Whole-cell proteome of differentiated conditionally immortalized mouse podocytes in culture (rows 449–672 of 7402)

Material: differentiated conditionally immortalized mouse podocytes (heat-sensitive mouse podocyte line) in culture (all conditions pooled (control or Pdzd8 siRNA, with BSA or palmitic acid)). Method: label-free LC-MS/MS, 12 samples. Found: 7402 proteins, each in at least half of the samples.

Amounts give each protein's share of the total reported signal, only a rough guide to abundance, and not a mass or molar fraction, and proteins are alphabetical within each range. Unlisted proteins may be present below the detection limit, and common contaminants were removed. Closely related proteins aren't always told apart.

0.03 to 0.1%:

Acadl
Adss2
Ahnak2
Ap2m1
Atp6v0a1
Cast
Clic4
Cltb
Cobll1
Coro1b
Csrp2
Dhx15
Dlg1
Dnajb11
Eef1b
Eftud2
Eif3h
Eif4g2
Eif4h
Eif5
Elavl1
FAM120A
Fhl3
Fkbp3
Galns
Gnb2
Golgb1
Hsph1
Ide
Kif5b
Lap3
Lnpep
Lrpprc
Lta4h
Megf6
Naglu
Numa1
Oat
Ogdh
Ola1
Parp3
Pdha1
Pfn1
Plcd1
Psma6
Psmc5
Ranbp2
Rbm14
Rpl23a
Rpl4
Sec23a
Sf3b2
Slc25a5
Snx4
Strap
Tagln
Tmed7
Tmem106b
Tmem43
Tpp2
Tpr
Ugdh
Vwa5a

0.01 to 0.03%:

Abcf1
Acaa2
Acadm
Acads
Acly
Acot7
Afdn
Agrn
Akr1a1
Akr1b1
Aldh2
Ap1b1
Atp11a
Atp5f1c
Atp5po
Atp6v0d1
Atp6v1h
Ca2
Caprin1
Capza2
Casp3
Cbr1
Cd2ap
Cd63
Cdc42bpb
Cemip
Copg1
Cops2
Crtap
Cryz
Cs
Csde1
Ctnnb1
Ctps1
Cxadr
Cyb5b
Dab2
Dag1
Dbnl
Dnajb4
Dnpep
Dysf
Ecm1
Ehd1
Eif3d
Eif3e
Eif3i
Eif3l
Eif4a2
Eif5b
Epb41l2
Eps8l2
Erp44
Esyt1
Etfdh
Ewsr1
Fbl
Fkbp4
Fstl1
Fxr1
G6pdx
Galc
Gclm
Gnai2
Gnas
Gnb1
Gpc6
Gpd2
Gsk3b
H2-L
Hk1
Hnrnpr
Hprt1
Hsdl2
Igf2bp2
Igfbp2
Ilf2
Jup
Lgals1
Lims1
Llgl2
Lonp1
Ly75
Mapk1
Mars1
Mlec
Mtap
Naa15
Nampt
Napa
Ncstn
Ndrg1
Nherf1
Nme2
Nup93
Paics
Pck2
Pdhb
Pgls
Pgm2
Phb1
Piezo1
Plod3
Ppfibp1
Ppp1cb
Prep
Psma1
Psma5
Psmc1
Psmd4
Psmd7
Psme1
Ptbp1
Pxdn
Pxn
Qars1
Rad23b
Rai14
Rbbp4
Rcn2
Rdx
Rpl18
Rpl27
Rps21
Rps27a
Rps7
Ruvbl1
Samhd1
Scp2
Serbp1
Sf3a1
Sf3b1
Sf3b3
Shmt2
Skp1
Slc25a24
Smtn
Snx6
Srsf9
Stt3a
Sucla2
Syncrip
Syne2
Tars1
Tgm2
Tm9sf3
Tmed10
Tmod3
Tmpo
Tnks1bp1
Tns1
Tpt1
Trap1
Trim28
Ttll12
Uap1l1
Ubap2l
Ube2m
Vps26a
Xpnpep1
Xpo1